# A0A0D3DQE3, GST N-terminal domain-containing protein in Brassica oleracea

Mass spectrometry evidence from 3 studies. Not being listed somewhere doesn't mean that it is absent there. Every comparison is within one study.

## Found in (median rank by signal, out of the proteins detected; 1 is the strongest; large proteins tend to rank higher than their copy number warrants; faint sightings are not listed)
leaf; #630 of 5200 (1 study)

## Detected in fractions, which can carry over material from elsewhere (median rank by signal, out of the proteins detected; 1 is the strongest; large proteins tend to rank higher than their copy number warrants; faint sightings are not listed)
oral secretion, regurgitant (Pieris brassicae with Brassica oleracea); #50 of 480 (1 study)
apoplast, extracellular vesicles; #220 of 890 (1 study)